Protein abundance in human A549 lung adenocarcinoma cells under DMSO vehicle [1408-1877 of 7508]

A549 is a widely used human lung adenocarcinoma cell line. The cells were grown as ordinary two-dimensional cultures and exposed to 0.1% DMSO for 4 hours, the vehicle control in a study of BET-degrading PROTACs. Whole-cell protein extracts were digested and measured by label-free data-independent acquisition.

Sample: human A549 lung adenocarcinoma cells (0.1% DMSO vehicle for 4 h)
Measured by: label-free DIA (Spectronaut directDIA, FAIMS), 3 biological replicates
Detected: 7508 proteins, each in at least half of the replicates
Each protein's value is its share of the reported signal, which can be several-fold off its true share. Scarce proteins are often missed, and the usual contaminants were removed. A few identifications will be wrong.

| rank | symbol | share (ppm) |
| --- | --- | --- |
| 1408 | SNRPF | 98 |
| 1409 | CISD2 | 98 |
| 1410 | TRMT10C | 97 |
| 1411 | SCCPDH | 97 |
| 1412 | TUBB6 | 97 |
| 1413 | MOB1B | 97 |
| 1414 | JMJD6 | 97 |
| 1415 | IGF2BP3 | 97 |
| 1416 | ACBD3 | 97 |
| 1417 | SDF2L1 | 97 |
| 1418 | AP2S1 | 97 |
| 1419 | NUP107 | 97 |
| 1420 | NPTN | 97 |
| 1421 | SEPTIN2 | 96 |
| 1422 | SLC12A2 | 96 |
| 1423 | ENO2 | 96 |
| 1424 | RAB5C | 96 |
| 1425 | SETD3 | 96 |
| 1426 | RAB3GAP2 | 96 |
| 1427 | COPS6 | 96 |
| 1428 | GCSH | 96 |
| 1429 | UNC45A | 95 |
| 1430 | CRTAP | 95 |
| 1431 | IFI35 | 95 |
| 1432 | RBBP9 | 95 |
| 1433 | DYNC1I2 | 95 |
| 1434 | QNG1 | 95 |
| 1435 | FAM169A | 95 |
| 1436 | FNTA | 95 |
| 1437 | PTK2 | 94 |
| 1438 | MRPL53 | 94 |
| 1439 | NIPSNAP1 | 94 |
| 1440 | PCCB | 94 |
| 1441 | CALD1 | 94 |
| 1442 | HGS | 94 |
| 1443 | CYRIB | 94 |
| 1444 | PRPF3 | 94 |
| 1445 | ISOC2 | 94 |
| 1446 | THOP1 | 94 |
| 1447 | OAS2 | 94 |
| 1448 | ACOT7 | 94 |
| 1449 | UFL1 | 94 |
| 1450 | NOMO1 | 93 |
| 1451 | TWF2 | 93 |
| 1452 | IPO9 | 93 |
| 1453 | LAMB1 | 93 |
| 1454 | XPNPEP1 | 93 |
| 1455 | ZNF185 | 93 |
| 1456 | CLIP1 | 93 |
| 1457 | SMC4 | 93 |
| 1458 | DERL1 | 93 |
| 1459 | TYMP | 93 |
| 1460 | CUL4B | 93 |
| 1461 | PACSIN2 | 92 |
| 1462 | SLC25A22 | 92 |
| 1463 | AP3B1 | 92 |
| 1464 | NUCB1 | 92 |
| 1465 | PDAP1 | 92 |
| 1466 | GMPPB | 92 |
| 1467 | CHMP3 | 92 |
| 1468 | STOM | 92 |
| 1469 | PELP1 | 91 |
| 1470 | NUP160 | 91 |
| 1471 | CZIB | 91 |
| 1472 | EGFR | 91 |
| 1473 | CCAR1 | 91 |
| 1474 | FKBP10 | 91 |
| 1475 | NUP88 | 91 |
| 1476 | TPBG | 91 |
| 1477 | MRPL24 | 91 |
| 1478 | CRKL | 91 |
| 1479 | SGTA | 91 |
| 1480 | DHX30 | 91 |
| 1481 | NOLC1 | 91 |
| 1482 | ATP6V1C1 | 90 |
| 1483 | PYGL | 90 |
| 1484 | ADI1 | 90 |
| 1485 | BAG6 | 90 |
| 1486 | SEC61A1 | 90 |
| 1487 | ABRACL | 90 |
| 1488 | UBTF | 90 |
| 1489 | LMO7 | 90 |
| 1490 | SDSL | 90 |
| 1491 | ARFGEF1 | 90 |
| 1492 | SPG21 | 90 |
| 1493 | IKBKB | 90 |
| 1494 | YARS2 | 90 |
| 1495 | UQCR10 | 90 |
| 1496 | CD59 | 89 |
| 1497 | ALDH1L1 | 89 |
| 1498 | PITRM1 | 89 |
| 1499 | AUP1 | 89 |
| 1500 | P4HA1 | 89 |
| 1501 | PRPF31 | 89 |
| 1502 | PDXK | 89 |
| 1503 | PIN4 | 89 |
| 1504 | CEACAM1 | 89 |
| 1505 | PPP2R2A | 89 |
| 1506 | ACADM | 89 |
| 1507 | PPP5C | 89 |
| 1508 | NAA10 | 88 |
| 1509 | CWF19L1 | 88 |
| 1510 | CCDC47 | 88 |
| 1511 | SELENBP1 | 88 |
| 1512 | IDI1 | 88 |
| 1513 | SRSF5 | 88 |
| 1514 | RPL7L1 | 88 |
| 1515 | VPS33A | 88 |
| 1516 | PSPC1 | 88 |
| 1517 | DCTN4 | 88 |
| 1518 | MUC13 | 88 |
| 1519 | IREB2 | 88 |
| 1520 | ERLIN1 | 88 |
| 1521 | MKI67 | 88 |
| 1522 | METAP1 | 88 |
| 1523 | LAMC1 | 87 |
| 1524 | FHL2 | 87 |
| 1525 | GMDS | 87 |
| 1526 | PRKCA | 87 |
| 1527 | FDXR | 87 |
| 1528 | PYCR3 | 87 |
| 1529 | PHF5A | 87 |
| 1530 | NNT | 87 |
| 1531 | H1-4 | 87 |
| 1532 | MRPS7 | 87 |
| 1533 | PALLD | 87 |
| 1534 | USP8 | 87 |
| 1535 | USP39 | 87 |
| 1536 | CTSZ | 86 |
| 1537 | NOB1 | 86 |
| 1538 | SNW1 | 86 |
| 1539 | NEDD4 | 86 |
| 1540 | UBE2A | 86 |
| 1541 | WDR43 | 86 |
| 1542 | CNTN1 | 86 |
| 1543 | NUP93 | 86 |
| 1544 | LEMD2 | 86 |
| 1545 | BCCIP | 86 |
| 1546 | ZFR | 86 |
| 1547 | NCAPD2 | 86 |
| 1548 | BROX | 86 |
| 1549 | MRPL13 | 86 |
| 1550 | TNFAIP2 | 86 |
| 1551 | PDCD11 | 86 |
| 1552 | PSMF1 | 85 |
| 1553 | RPF2 | 85 |
| 1554 | TSN | 85 |
| 1555 | RRAS2 | 85 |
| 1556 | ADSL | 85 |
| 1557 | TIAL1 | 85 |
| 1558 | CNN2 | 85 |
| 1559 | CSNK1A1 | 85 |
| 1560 | RPP30 | 85 |
| 1561 | ATXN2L | 85 |
| 1562 | PLOD1 | 85 |
| 1563 | SMARCC2 | 85 |
| 1564 | ROCK2 | 85 |
| 1565 | CYP51A1 | 85 |
| 1566 | GNAI1 | 84 |
| 1567 | ENAH | 84 |
| 1568 | TOMM70 | 84 |
| 1569 | SLC7A5 | 84 |
| 1570 | BBS9 | 84 |
| 1571 | BAZ1B | 84 |
| 1572 | PDXDC1 | 84 |
| 1573 | SUPT5H | 84 |
| 1574 | CSK | 84 |
| 1575 | VBP1 | 84 |
| 1576 | SNRNP40 | 84 |
| 1577 | PXN | 84 |
| 1578 | TM9SF4 | 84 |
| 1579 | GBF1 | 84 |
| 1580 | MPST | 84 |
| 1581 | COX5B | 84 |
| 1582 | ZC3H15 | 83 |
| 1583 | EIF3H | 83 |
| 1584 | UBE2K | 83 |
| 1585 | ALCAM | 83 |
| 1586 | ARHGEF2 | 83 |
| 1587 | CYB5R1 | 83 |
| 1588 | ADK | 83 |
| 1589 | HAUS6 | 83 |
| 1590 | PC | 83 |
| 1591 | COPS5 | 83 |
| 1592 | DHX8 | 83 |
| 1593 | TIGAR | 83 |
| 1594 | TBCD | 83 |
| 1595 | AP3D1 | 83 |
| 1596 | DCTN1 | 83 |
| 1597 | MRPL12 | 82 |
| 1598 | DYNC1LI2 | 82 |
| 1599 | KIF2A | 82 |
| 1600 | MRPL3 | 82 |
| 1601 | DDX47 | 82 |
| 1602 | PBK | 82 |
| 1603 | RRS1 | 82 |
| 1604 | SEPHS1 | 82 |
| 1605 | CLPX | 82 |
| 1606 | TMX3 | 82 |
| 1607 | LYPLA2 | 82 |
| 1608 | CBX5 | 82 |
| 1609 | EMC1 | 82 |
| 1610 | RETSAT | 82 |
| 1611 | ELAC2 | 82 |
| 1612 | POLR2L | 82 |
| 1613 | HSPA14 | 82 |
| 1614 | NUFIP2 | 82 |
| 1615 | ATP5PB | 81 |
| 1616 | HCCS | 81 |
| 1617 | WASHC5 | 81 |
| 1618 | CSTF1 | 81 |
| 1619 | HSCB | 81 |
| 1620 | HIBADH | 81 |
| 1621 | CA2 | 81 |
| 1622 | CEBPZ | 81 |
| 1623 | GALM | 81 |
| 1624 | THEM6 | 81 |
| 1625 | THOC3 | 81 |
| 1626 | MYLK | 81 |
| 1627 | SREK1 | 81 |
| 1628 | PLPBP | 81 |
| 1629 | HERC4 | 81 |
| 1630 | BAIAP2L1 | 80 |
| 1631 | NHERF1 | 80 |
| 1632 | ARFIP1 | 80 |
| 1633 | TKFC | 80 |
| 1634 | CDC42BPB | 80 |
| 1635 | EXOSC9 | 80 |
| 1636 | VAPB | 80 |
| 1637 | MTA2 | 80 |
| 1638 | ATP6V1G1 | 80 |
| 1639 | GRWD1 | 80 |
| 1640 | TBRG4 | 80 |
| 1641 | DUT | 80 |
| 1642 | ACOX1 | 80 |
| 1643 | PBDC1 | 80 |
| 1644 | RAP2B | 80 |
| 1645 | PYM1 | 80 |
| 1646 | GAPVD1 | 79 |
| 1647 | TICAM2/TMED7 | 79 |
| 1648 | BLOC1S3 | 79 |
| 1649 | CSNK2A2 | 79 |
| 1650 | TRIM47 | 79 |
| 1651 | SEC16A | 79 |
| 1652 | RHOT1 | 79 |
| 1653 | TNS3 | 79 |
| 1654 | CIAO2A | 79 |
| 1655 | MYO1B | 79 |
| 1656 | DNM1 | 79 |
| 1657 | GRAMD1A | 79 |
| 1658 | ARF6 | 79 |
| 1659 | ITGA6 | 79 |
| 1660 | GAA | 79 |
| 1661 | CCL5 | 79 |
| 1662 | CASP7 | 79 |
| 1663 | CHMP2A | 78 |
| 1664 | PRMT3 | 78 |
| 1665 | NME1 | 78 |
| 1666 | SMNDC1 | 78 |
| 1667 | MCU | 78 |
| 1668 | ACTL6A | 78 |
| 1669 | GPD1L | 78 |
| 1670 | PMPCB | 78 |
| 1671 | CTBP2 | 78 |
| 1672 | RRP9 | 78 |
| 1673 | DUSP23 | 78 |
| 1674 | COMT | 77 |
| 1675 | KLC4 | 77 |
| 1676 | SEC23B | 77 |
| 1677 | TMEM106B | 77 |
| 1678 | NDUFS4 | 77 |
| 1679 | HNRNPA0 | 77 |
| 1680 | MACF1 | 77 |
| 1681 | AIP | 77 |
| 1682 | OVCA2 | 77 |
| 1683 | SEC24A | 77 |
| 1684 | ACP2 | 77 |
| 1685 | PLRG1 | 77 |
| 1686 | EMC2 | 77 |
| 1687 | NDRG3 | 77 |
| 1688 | ERBIN | 77 |
| 1689 | WASHC4 | 77 |
| 1690 | SLC25A1 | 77 |
| 1691 | TFG | 77 |
| 1692 | SNX5 | 77 |
| 1693 | SAMM50 | 77 |
| 1694 | DIS3 | 77 |
| 1695 | MPDU1 | 77 |
| 1696 | IFT27 | 76 |
| 1697 | GPX8 | 76 |
| 1698 | PPP6C | 76 |
| 1699 | CYB5A | 76 |
| 1700 | DDX54 | 76 |
| 1701 | PPP2R5D | 76 |
| 1702 | MCCC2 | 76 |
| 1703 | NDUFB10 | 76 |
| 1704 | RBM28 | 76 |
| 1705 | TPP2 | 76 |
| 1706 | ACSL1 | 76 |
| 1707 | CIAO1 | 76 |
| 1708 | SYAP1 | 76 |
| 1709 | CHP1 | 75 |
| 1710 | MRPL38 | 75 |
| 1711 | KIFBP | 75 |
| 1712 | PTRHD1 | 75 |
| 1713 | MRPL18 | 75 |
| 1714 | EIF5B | 75 |
| 1715 | PIH1D1 | 75 |
| 1716 | AKR7A2 | 75 |
| 1717 | ELOVL5 | 75 |
| 1718 | CD47 | 75 |
| 1719 | LACTB | 75 |
| 1720 | HEBP1 | 75 |
| 1721 | FARSA | 75 |
| 1722 | NUDCD1 | 75 |
| 1723 | RNF40 | 75 |
| 1724 | CSNK1D | 75 |
| 1725 | ESYT2 | 74 |
| 1726 | DNAJC2 | 74 |
| 1727 | SPINT2 | 74 |
| 1728 | EPS15L1 | 74 |
| 1729 | HDAC2 | 74 |
| 1730 | WDR12 | 74 |
| 1731 | TACC1 | 74 |
| 1732 | BPNT1 | 74 |
| 1733 | TRIM16 | 74 |
| 1734 | HAGH | 74 |
| 1735 | GSDME | 74 |
| 1736 | TACC2 | 74 |
| 1737 | MRPS28 | 74 |
| 1738 | LMCD1 | 74 |
| 1739 | COPS8 | 74 |
| 1740 | TRIM32 | 74 |
| 1741 | ZNRD2 | 74 |
| 1742 | SCRIB | 74 |
| 1743 | SEC63 | 74 |
| 1744 | STK24 | 73 |
| 1745 | PPM1B | 73 |
| 1746 | PHKB | 73 |
| 1747 | UBE2E2 | 73 |
| 1748 | CCS | 73 |
| 1749 | RAB34 | 73 |
| 1750 | NIFK | 73 |
| 1751 | HSPA4L | 73 |
| 1752 | RAB9A | 73 |
| 1753 | SUPT4H1 | 73 |
| 1754 | AMFR | 73 |
| 1755 | PREB | 73 |
| 1756 | ETHE1 | 73 |
| 1757 | ARL6IP4 | 73 |
| 1758 | NUP210 | 72 |
| 1759 | CBFB | 72 |
| 1760 | EPN1 | 72 |
| 1761 | CDK11B | 72 |
| 1762 | EIF2B5 | 72 |
| 1763 | ACAD9 | 72 |
| 1764 | SHTN1 | 72 |
| 1765 | RRP1B | 72 |
| 1766 | UCHL5 | 72 |
| 1767 | USP7 | 72 |
| 1768 | PRKAG1 | 72 |
| 1769 | AFG3L2 | 72 |
| 1770 | RBM47 | 72 |
| 1771 | MINPP1 | 72 |
| 1772 | GLRX | 72 |
| 1773 | MRPS2 | 72 |
| 1774 | DKC1 | 72 |
| 1775 | NUP205 | 72 |
| 1776 | RHOG | 71 |
| 1777 | ALDH6A1 | 71 |
| 1778 | NUP37 | 71 |
| 1779 | CAV2 | 71 |
| 1780 | YTHDF3 | 71 |
| 1781 | TBCE | 71 |
| 1782 | BCL2L1 | 71 |
| 1783 | RAB11FIP1 | 71 |
| 1784 | RDH14 | 71 |
| 1785 | UTP20 | 71 |
| 1786 | NOC4L | 71 |
| 1787 | SUPT6H | 71 |
| 1788 | GBA1 | 71 |
| 1789 | WASL | 71 |
| 1790 | AP3S1 | 71 |
| 1791 | ALDH16A1 | 71 |
| 1792 | UBXN1 | 71 |
| 1793 | LIN7C | 71 |
| 1794 | PPAT | 71 |
| 1795 | ECI2 | 71 |
| 1796 | SCRN1 | 71 |
| 1797 | GNAI2 | 70 |
| 1798 | MRPL47 | 70 |
| 1799 | VPS13C | 70 |
| 1800 | UROD | 70 |
| 1801 | PRKACA | 70 |
| 1802 | FN3KRP | 70 |
| 1803 | TRNT1 | 70 |
| 1804 | MOGS | 70 |
| 1805 | PCK2 | 70 |
| 1806 | IKBIP | 70 |
| 1807 | MRPS31 | 70 |
| 1808 | AK1 | 70 |
| 1809 | MIEN1 | 70 |
| 1810 | FOXK1 | 70 |
| 1811 | RPAP3 | 70 |
| 1812 | EARS2 | 70 |
| 1813 | PPM1G | 70 |
| 1814 | XPO7 | 70 |
| 1815 | FAM162A | 70 |
| 1816 | SEC24D | 69 |
| 1817 | RPA3 | 69 |
| 1818 | MRPL45 | 69 |
| 1819 | PLAA | 69 |
| 1820 | PARN | 69 |
| 1821 | EDC4 | 69 |
| 1822 | GRSF1 | 69 |
| 1823 | NDUFS5 | 69 |
| 1824 | TOR1AIP1 | 69 |
| 1825 | MARK2 | 69 |
| 1826 | CPD | 69 |
| 1827 | USP10 | 69 |
| 1828 | COQ8B | 69 |
| 1829 | EIF2B3 | 69 |
| 1830 | MRPL43 | 69 |
| 1831 | QDPR | 69 |
| 1832 | PFDN6 | 69 |
| 1833 | GTF2F1 | 69 |
| 1834 | MPHOSPH10 | 68 |
| 1835 | NUP98 | 68 |
| 1836 | NFU1 | 68 |
| 1837 | VMP1 | 68 |
| 1838 | RPE | 68 |
| 1839 | MRPL27 | 68 |
| 1840 | TM9SF1 | 68 |
| 1841 | RPA1 | 68 |
| 1842 | ACP1 | 68 |
| 1843 | NOP14 | 68 |
| 1844 | PLCG1 | 67 |
| 1845 | MRPL14 | 67 |
| 1846 | VPS28 | 67 |
| 1847 | TRIP13 | 67 |
| 1848 | CDIPT | 67 |
| 1849 | MRPL39 | 67 |
| 1850 | EI24 | 67 |
| 1851 | WASH3P/WASH2P | 67 |
| 1852 | GFUS | 67 |
| 1853 | GGCT | 67 |
| 1854 | GSN | 67 |
| 1855 | ARFGAP2 | 67 |
| 1856 | CYP2S1 | 67 |
| 1857 | COX7A2L | 67 |
| 1858 | MSH6 | 67 |
| 1859 | COPS3 | 67 |
| 1860 | PON2 | 66 |
| 1861 | MRPL17 | 66 |
| 1862 | NMT1 | 66 |
| 1863 | DAD1 | 66 |
| 1864 | MRPL49 | 66 |
| 1865 | SPPL2A | 66 |
| 1866 | TBL1X | 66 |
| 1867 | CNOT9 | 66 |
| 1868 | WNK1 | 66 |
| 1869 | TOR1AIP2 | 66 |
| 1870 | GNAI3 | 66 |
| 1871 | COPS4 | 66 |
| 1872 | ATP6V1D | 65 |
| 1873 | SACM1L | 65 |
| 1874 | MIA2 | 65 |
| 1875 | VPS33B | 65 |
| 1876 | LSM14A | 65 |
| 1877 | MRPL46 | 65 |